NP_001027530.1 – troponin I, fast skeletal muscle, Sus scrofa

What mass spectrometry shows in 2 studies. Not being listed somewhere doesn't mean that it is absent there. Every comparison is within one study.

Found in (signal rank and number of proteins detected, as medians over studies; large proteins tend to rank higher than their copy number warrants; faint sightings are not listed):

• skeletal muscle (thigh) [rank 38 of 1700 (1 study)]
• skeletal muscle (upper arm) [rank 39 of 1600 (1 study)]
• skeletal muscle [rank 42 of 1800 (2 studies, 41 to 43)]
• biceps femoris muscle [rank 37 of 910 (1 study)]
• triceps brachii muscle [rank 38 of 950 (1 study)]

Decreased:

• DMD exon 52 deletion vs wild type, younger than 1 week [skeletal muscle of domestic pigs]: 2.9× (n=4)